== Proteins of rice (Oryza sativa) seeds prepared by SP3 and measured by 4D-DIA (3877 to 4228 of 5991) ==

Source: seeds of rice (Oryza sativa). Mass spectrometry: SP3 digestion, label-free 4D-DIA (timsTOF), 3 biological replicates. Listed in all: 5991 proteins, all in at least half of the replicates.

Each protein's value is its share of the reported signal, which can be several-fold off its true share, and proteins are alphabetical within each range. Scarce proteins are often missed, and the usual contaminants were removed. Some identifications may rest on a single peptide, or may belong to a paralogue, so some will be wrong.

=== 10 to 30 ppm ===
- 4CLL2 (4-coumarate--CoA ligase-like 2)
- ACA9 (Probable calcium-transporting ATPase 9, plasma membrane-type)
- AHP2 (Histidine-containing phosphotransfer protein 2)
- APY3 (Probable apyrase 3)
- B1250G12.14 (HUPF2)
- BASS4 (Probable sodium/metabolite cotransporter BASS4, chloroplastic)
- BIO3-BIO1 (Bifunctional dethiobiotin synthetase/7,8-diamino-pelargonic acid aminotransferase, mitochondrial)
- CBP1 (Serine carboxypeptidase 1)
- CCC1 (Cation-chloride cotransporter 1)
- CESA6 (Probable cellulose synthase A catalytic subunit 6 [UDP-forming])
- CKX1 (Cytokinin dehydrogenase 1)
- CLP (Chitinase CLP)
- CML18 (Probable calcium-binding protein CML18)
- CML8 (Probable calcium-binding protein CML8)
- CSTLP3 (CMP-sialic acid transporter 3)
- D50 (Inositol polyphosphate 5-phosphatase)
- DUT (Deoxyuridine 5'-triphosphate nucleotidohydrolase)
- FH16 (Formin-like protein 16)
- GCP2 (Glycoprotease 2)
- GF14H (Putative 14-3-3-like protein GF14-H)
- GLDH1 (L-galactono-1,4-lactone dehydrogenase 1, mitochondrial)
- GNA1 (Glucosamine 6-phosphate N-acetyltransferase 1)
- HCT1 (Hydroxycinnamoyltransferase 1)
- HDAC2 (Histone deacetylase 2)
- HEMC (Porphobilinogen deaminase, chloroplastic)
- HMA2 (Cadmium/zinc-transporting ATPase HMA2)
- HRL (HRL protein)
- IRL7 (Plant intracellular Ras-group-related LRR protein 7)
- KATNA1 (Katanin p60 ATPase-containing subunit A1)
- LOC_Os03g04370 (Expressed protein)
- LOC_Os10g08540 (Cytochrome P450 family protein, expressed)
- LOC_Os11g05260 (Os11g0150100 protein)
- LOC_Os11g18880 (Os11g0293900 protein)
- LOC_Os11g24450 (2-oxoglutarate/malate translocator (Clone OMT103), mitochondrial membrane-proso millet)
- LOC_Os11g24570 (Expressed protein)
- LOC_Os12g16220 (Isoflavone reductase, putative, expressed)
- LOC_Os12g23200 (PSI subunit V)
- LPR1 (Multicopper oxidase LPR1 homolog 1)
- ML2 (Protein MEI2-like 2)
- MOR1 (Protein MOR1)
- MPK12 (Mitogen-activated protein kinase 12)
- MSRA5 (Peptide methionine sulfoxide reductase A5)
- NSHB2 (Anaerobic nitrite reductase NSHB2)
- OJ1066_B03.125 (DNA topoisomerase I)
- OJ1092_A07.115 (Alpha 1,4-glycosyltransferase domain-containing protein)
- OJ1113_G05.18-1 (Lipase-like)
- OJ1116_C07.9 (Lipase class 3-like protein)
- OJ1217B09.2 (FH protein interacting protein FIP1)
- OJ1217B09.3 (Os03g0187700 protein)
- OJ1343_D04.110-1 (CUG triplet repeat RNA-binding protein 1)
- OJ1351_C05.112 (23 kDa subunit of oxygen evolving system of photosystem II)
- OJ1458_B07.103 (Adapter protein ATH-55)
- OJ1529_G03.6 (Receptor-like protein kinase)
- OJ1612_A04.102 (Os07g0546100 protein)
- OJ1643_A10.33-1 (Carboxypeptidase)
- OJ1725_H08.13 (Geranylgeranyl diphosphate synthase)
- OPR11 (Putative 12-oxophytodienoate reductase 11)
- Os01g0104400 (Os01g0104400 protein)
- Os01g0130400 (Os01g0130400 protein)
- Os01g0174000 (Os01g0174000 protein)
- Os01g0251000 (Os01g0251000 protein)
- Os01g0251100 (Os01g0251100 protein)
- Os01g0273300 (Os01g0273300 protein)
- Os01g0290600 (Putative L-cysteine desulfhydrase 2)
- Os01g0357100 (Ferredoxin--nitrite reductase, chloroplastic)
- Os01g0516600 (Os01g0516600 protein)
- Os01g0524700 (Os01g0524700 protein)
- Os01g0574600 (Os01g0574600 protein)
- Os01g0575500 (Os01g0575500 protein)
- Os01g0580200 (Beta-galactosidase 2)
- Os01g0604700 (Os01g0604700 protein)
- Os01g0618500 (DEAD-box ATP-dependent RNA helicase 26)
- Os01g0620100 (Os01g0620100 protein)
- Os01g0641000 (Os01g0641000 protein)
- Os01g0641100 (5'-deoxynucleotidase)
- Os01g0642900 (Os01g0642900 protein)
- Os01g0652100 (Lustrin A-like)
- Os01g0667200 (Glyoxalase II)
- Os01g0726100 (Os01g0726100 protein)
- Os01g0729600 (Aminotransferase)
- Os01g0752200 (3-hydroxyisobutyryl-CoA hydrolase)
- Os01g0758400 (Phosphatidate cytidylyltransferase)
- Os01g0763300 (Os01g0763300 protein)
- Os01g0810200 (Os01g0810200 protein)
- Os01g0812050 (Os01g0812050 protein)
- Os01g0831200 (BAG domain containing protein-like)
- Os01g0835000 (Os01g0835000 protein)
- Os01g0871500 (Os01g0871500 protein)
- Os01g0916800 (THO complex subunit 2)
- Os01g0925800 (E2 ubiquitin-conjugating enzyme)
- Os01g0931000 (Os01g0931000 protein)
- Os01g0933900 (glutathione transferase)
- Os01g0938200 (Os01g0938200 protein)
- Os01g0966500 (Os01g0966500 protein)
- Os01g0967900 (aspartyl aminopeptidase)
- Os02g0117100 (Os02g0117100 protein)
- Os02g0127700 (Ribose-phosphate pyrophosphokinase 1, chloroplastic)
- Os02g0128600 (ADP-ribosylation factor)
- Os02g0158400 (Chain C, Structure Of The Plant Transcriptional Regulator Pbf-2)
- Os02g0162000 (Os02g0162000 protein)
- Os02g0175400 (V-type proton ATPase catalytic subunit A)
- Os02g0194200 (Zinc finger CCCH domain-containing protein 14)
- Os02g0273000 (Uridine kinase)
- Os02g0491400 (peptidylprolyl isomerase)
- Os02g0529700 (60S acidic ribosomal protein P2A)
- Os02g0557700 (Os02g0557700 protein)
- Os02g0581300 (ASC1-like protein 1)
- Os02g0591800 (Brix domain-containing protein)
- Os02g0592200 (Os02g0592200 protein)
- Os02g0658900 (Os02g0658900 protein)
- Os02g0662200 (Os02g0662200 protein)
- Os02g0698000 (Phosphoribulokinase)
- Os02g0738900 (dynamin GTPase)
- Os02g0740500 (Os02g0740500 protein)
- Os02g0798700 (Os02g0798700 protein)
- Os02g0802400 (Os02g0802400 protein)
- Os02g0804500 (Heat shock protein dnaJ)
- Os02g0815800 (Os02g0815800 protein)
- Os02g0816100 (Os02g0816100 protein)
- Os03g0102200 (DNA-directed RNA polymerase subunit)
- Os03g0167500 (Receptor homology region, transmembrane domain- and RING domain-containing protein 1)
- Os03g0174100 (Os03g0174100 protein)
- Os03g0183800 (Os03g0183800 protein)
- Os03g0266700 (Os03g0266700 protein)
- Os03g0340700 (Os03g0340700 protein)
- Os03g0376900 (Os03g0376900 protein)
- Os03g0399800 (Os03g0399800 protein)
- Os03g0418800 (Os03g0418800 protein)
- Os03g0603700 (Presenilin)
- Os03g0623100 (Os03g0623100 protein)
- Os03g0639700 (Os03g0639700 protein)
- Os03g0652100 (Os03g0652100 protein)
- Os03g0725400 (Os03g0725400 protein)
- Os03g0730800 (Os03g0730800 protein)
- Os03g0784900 (Os03g0784900 protein)
- Os03g30930 (UDP-N-acetylglucosamine transferase subunit ALG14)
- Os04g0129600 (Os04g0129600 protein)
- Os04g0131900 (OSJNBb0080H08.21 protein)
- Os04g0244400 (Prostaglandin E synthase 2)
- Os04g0303900 (Os04g0303900 protein)
- Os04g0485200 (Os04g0485200 protein)
- Os04g0495300 (Os04g0495300 protein)
- Os04g0523600 (Glycosyltransferase)
- Os04g0525900 (OSJNBa0038O10.10 protein)
- Os04g0535600 (beta-fructofuranosidase)
- Os04g0555400 (OSJNBb0012E24.3 protein)
- Os04g0564600 (OSJNBa0017B10.6 protein)
- Os04g0601700 (V-type proton ATPase subunit G)
- Os04g0611200 (OSJNBa0085I10.16 protein)
- Os04g0619400 (OSJNBa0058K23.11 protein)
- Os04g0643000 (Os04g0643000 protein)
- Os05g0108100 (Os05g0108100 protein)
- Os05g0121900 (Os05g0121900 protein)
- Os05g0186300 (Malic enzyme)
- Os05g0188500 (Os05g0188500 protein)
- Os05g0218400 (non-specific serine/threonine protein kinase)
- Os05g0375400 ('putative beta-1,3-glucanase)
- Os05g0402900 (Os05g0402900 protein)
- Os05g0405600 (Os05g0405600 protein)
- Os05g0413400 (isopentenyl-diphosphate Delta-isomerase)
- Os05g0494500 (Os05g0494500 protein)
- Os05g0509400 (Os05g0509400 protein)
- Os05g0556000 (Os05g0556000 protein)
- Os05g0576500 (Os05g0576500 protein)
- Os05g0593200 (Os05g0593200 protein)
- Os06g0101300 (RING-type E3 ubiquitin transferase)
- Os06g0109600 (UMP-CMP kinase 1)
- Os06g0111400 (Extra-large G-protein)
- Os06g0116600 (Os06g0116600 protein)
- Os06g0125500 (Os06g0125500 protein)
- Os06g0149900 (Cysteine synthase)
- Os06g0162500 (Anthocyanidin synthase)
- Os06g0219800 (Serine/threonine-protein phosphatase 2A activator)
- Os06g0526600 (DEAD-box ATP-dependent RNA helicase 31)
- Os06g0528600 (Aminopropyl transferase)
- Os06g0530200 (Os06g0530200 protein)
- Os06g0547400 (Peroxidase)
- Os06g0588900 (Membrane protein-like)
- Os06g0604500 (Os06g0604500 protein)
- Os06g0608500 (Os06g0608500 protein)
- Os06g0623300 (Cinnamoyl-CoA reductase)
- Os06g0695500 (Peroxidase)
- Os07g0102400 (Os07g0102400 protein)
- Os07g0143700 (DEAD-box ATP-dependent RNA helicase 53)
- Os07g0458700 (Os07g0458700 protein)
- Os07g0503300 (Glycosyltransferase)
- Os07g0544800 (Oxygen-evolving enhancer protein 3, chloroplastic)
- Os07g0558800 (27k vesicle-associated membrane protein-associated protein)
- Os07g0604500 (Os07g0604500 protein)
- Os07g0613300 (Exportin-T)
- Os07g0617800 (alanine transaminase)
- Os07g0632800 (Os07g0632800 protein)
- Os08g0174100 (Os08g0174100 protein)
- Os08g0174300 (Anthocyanin 5-aromatic acyltransferase)
- Os08g0176800 (Os08g0176800 protein)
- Os08g0250700 (ATP binding protein associated with cell differentiation Protein 1-4)
- Os08g0386900 (Os08g0386900 protein)
- Os08g0427900 (Os08g0427900 protein)
- Os08g0440000 (Golgi SNAP receptor complex member 1)
- Os08g0475400 (Os08g0475400 protein)
- Os08g0481100 (Os08g0481100 protein)
- Os08g0559400 (Peptidyl-prolyl cis-trans isomerase)
- Os08g0562600 (C2 domain-containing protein)
- Os09g0266400 (GPI inositol-deacylase)
- Os09g0284200 (Serine/threonine-protein phosphatase)
- Os09g0362500 (Aminopeptidase M1-C)
- Os09g0397300 (Trehalose 6-phosphate phosphatase)
- Os09g0416200 (Glucose transporter)
- Os09g0462300 (Os09g0462300 protein)
- Os09g0471900 (Os09g0471900 protein)
- Os09g0480100 (Os09g0480100 protein)
- Os09g0502200 (Os09g0502200 protein)
- Os09g0509300 (Os09g0509300 protein)
- Os09g0514400 (Protein farnesyltransferase/geranylgeranyltransferase type-1 subunit alpha)
- Os09g0516300 (Os09g0516300 protein)
- Os09g0530300 (Cytochrome P450)
- Os09g0541500 (Trafficking protein particle complex subunit 2-like protein)
- Os09g0565450 (Os09g0565450 protein)
- Os09g0572700 (Os09g0572700 protein)
- Os10g0397200 (Os10g0397200 protein)
- Os10g0416100 (Os10g0416100 protein)
- Os10g0508600 (Os10g0508600 protein)
- Os10g0516400 (Os10g0516400 protein)
- Os10g0530400 (Glutathione S-transferase)
- Os11g0102600 (Os11g0102600 protein)
- Os11g0139500 (Os11g0139500 protein)
- Os11g0217300 (Os11g0217300 protein)
- Os11g0528300 (Os11g0528300 protein)
- Os11g0544100 (Os11g0544100 protein)
- Os11g0707700 (Elongin-C)
- Os12g0117800 (Os12g0117800 protein)
- Os12g0133700 (protein-tyrosine-phosphatase)
- Os12g0265100 (Os12g0265100 protein)
- Os12g0573200 (Os12g0573200 protein)
- Os12g0596800 (Os12g0596800 protein)
- OsCLC-1 (Chloride channel protein)
- OSJNBa0004L19.19 (OSJNBa0004L19.19 protein)
- OSJNBa0028F23.5 (Alcohol dehydrogenase)
- OSJNBa0040D23.4 (Transmembrane protein)
- OSJNBa0041M06.2 (OSJNBa0041M06.2 protein)
- OSJNBa0057L21.29 (Chorein N-terminal domain-containing protein)
- OSJNBa0067K08.7 (OSJNBa0067K08.7 protein)
- OSJNBa0078O01.3 (Trafficking protein particle complex subunit 13)
- OSJNBb0007E22.16 (Aldo/keto reductase family protein)
- OSJNBb0029I19.9 (Protein kinase domain-containing protein)
- OSJNBb0081B07.19 (Hsp70 binding protein)
- OsJ_01978 (J domain-containing protein)
- OsJ_01999 (Uncharacterized protein)
- OsJ_02589 (GDSL esterase/lipase)
- OsJ_03881 (Protein kinase domain-containing protein)
- OsJ_04940 (AP-3 complex subunit beta)
- OsJ_05667 (Uncharacterized protein)
- OsJ_05944 (K Homology domain-containing protein)
- OsJ_07253 (Glycosyltransferase)
- OsJ_07340 (Folate receptor-like domain-containing protein)
- OsJ_07784 (Cationic amino acid transporter C-terminal domain-containing protein)
- OsJ_08011 (RBR-type E3 ubiquitin transferase)
- OsJ_08134 (Trafficking protein particle complex subunit 11)
- OsJ_08386 (AAA+ ATPase domain-containing protein)
- OsJ_08472 (PPIase cyclophilin-type domain-containing protein)
- OsJ_08650 (Ribosome control protein 1 domain-containing protein)
- OsJ_08818 (Diphthine--ammonia ligase)
- OsJ_09397 (Uncharacterized protein)
- OsJ_09403 (Condensin complex subunit 1 C-terminal domain-containing protein)
- OsJ_09650 (Sodium/calcium exchanger membrane region domain-containing protein)
- OsJ_10656 (Uncharacterized protein)
- OsJ_10707 (phosphoglycerate mutase (2,3-diphosphoglycerate-independent))
- OsJ_10711 (Uncharacterized protein)
- OsJ_11077 (SAP domain-containing protein)
- OsJ_11086 (30S ribosomal protein S11, chloroplastic)
- OsJ_11292 (Phospholipid/glycerol acyltransferase domain-containing protein)
- OsJ_11902 (Expp1 protein)
- OsJ_12537 (Protein SPIRRIG)
- OsJ_12935 (5'-3' exoribonuclease)
- OsJ_13010 (Exocyst component Exo84 C-terminal domain-containing protein)
- OsJ_13071 (Peptidyl-prolyl cis-trans isomerase)
- OsJ_14503 (Uncharacterized protein)
- OsJ_14735 (Uncharacterized protein)
- OsJ_14914 (UPF3 domain-containing protein)
- OsJ_14973 (Zeaxanthin epoxidase, chloroplastic)
- OsJ_16155 (At4g15545-like C-terminal domain-containing protein)
- OsJ_16530 (Uncharacterized protein)
- OsJ_16802 (phosphoribosylformylglycinamidine synthase)
- OsJ_16812 (CAP-Gly domain-containing protein)
- OsJ_17201 (Golgi apparatus membrane protein TVP23)
- OsJ_18611 (Hexosyltransferase)
- OsJ_18727 (Arginyl-tRNA--protein transferase 1)
- OsJ_18944 (Protein kinase domain-containing protein)
- OsJ_19754 (SHSP domain-containing protein)
- OsJ_19829 (Protein transport protein sec16)
- OsJ_20361 (Uncharacterized protein)
- OsJ_20715 (Defective in cullin neddylation protein)
- OsJ_23188 (D-lactate dehydrogenase (cytochrome))
- OsJ_23484 (S1 motif domain-containing protein)
- OsJ_24339 (Peptide-N(4)-(N-acetyl-beta-glucosaminyl)asparagine amidase)
- OsJ_24910 (C2 domain-containing protein)
- OsJ_25073 (Small nuclear ribonucleoprotein G)
- OsJ_26532 (Aldose reductase)
- OsJ_26619 (Uncharacterized protein)
- OsJ_27462 (Defective in cullin neddylation protein)
- OsJ_27510 (Uncharacterized protein)
- OsJ_28175 (RRM domain-containing protein)
- OsJ_28259 (PPIase cyclophilin-type domain-containing protein)
- OsJ_30189 (Peptidase A1 domain-containing protein)
- OsJ_31650 (Uncharacterized protein)
- OsJ_31918 (Uncharacterized protein)
- OsJ_31968 (Myosin)
- OsJ_33104 (Sec1 family domain-containing protein MIP3)
- OsJ_33272 (TOD1/MUCI70 glycosyltransferase-like domain-containing protein)
- OsJ_34073 (Uncharacterized protein)
- OsJ_34190 (Uncharacterized protein)
- OsJ_35327 (non-specific serine/threonine protein kinase)
- OsJ_35359 (4-coumarate--CoA ligase)
- OsJ_36231 (DM2 domain-containing protein)
- OsJ_36479 (CTP synthase)
- OsJ_36633 (Mitochondrial import inner membrane translocase subunit Tim21)
- OsJ_36925 (Mur ligase central domain-containing protein)
- OsJ_37027 (carotenoid 9,10-dioxygenase)
- OsNPP2 (Purple acid phosphatase)
- P0003E08.2-1 (Os01g0663800 protein)
- P0026H03.3-1 (Chlorophyll a-b binding protein, chloroplastic)
- P0434A03.111-1 (Endosomal Vps protein complex subunit)
- P0434B04.2-1 (Os01g0147200 protein)
- P0450E05.15-1 (Os09g0514100 protein)
- P0452F10.23-1 (D-isomer specific 2-hydroxyacid dehydrogenase)
- P0453H10.11 (EF-hand domain-containing protein)
- P0496C02.127 (Ubiquitin carboxyl-terminal hydrolase)
- P0498A12.2-1 (Os01g0283500 protein)
- P0544B02.29-2 (U2-associated SR140 protein)
- P0616D06.127-1 (Oligouridylate binding protein)
- P0683F02.4-1 (Pleckstrin homology (PH) domain-containing protein-like)
- P0701E03.34 (Protein TIC 22, chloroplastic)
- P0702B09.41-1 (Os01g0807900 protein)
- POLD1 (DNA polymerase delta catalytic subunit)
- PRX112 (Peroxidase 2)
- psbA (Photosystem II protein D1)
- psbC (Photosystem II CP43 reaction center protein)
- PUB12 (U-box domain-containing protein 12)
- Q53RC0 (Uncharacterized protein)
- RAC3 (Rac-like GTP-binding protein 3)
- RFC3 (Replication factor C subunit 3)
- RGB1 (Guanine nucleotide-binding protein subunit beta)
- RPA2B (Replication protein A 32 kDa subunit B)
- RPA3 (Replication protein A 14 kDa subunit)
- rps19 (Small ribosomal subunit protein uS19m)
- SAPK2 (Serine/threonine-protein kinase SAPK2)
- SPL6 (Squamosa promoter-binding-like protein 6)
- SUT2 (Sucrose transport protein SUT2)
- TAP46 (PP2A regulatory subunit TAP46)
- U2AF35B (Splicing factor U2af small subunit B)
- WDL1 (GDSL esterase/lipase WDL1)
- YSL6 (Probable metal-nicotianamine transporter YSL6)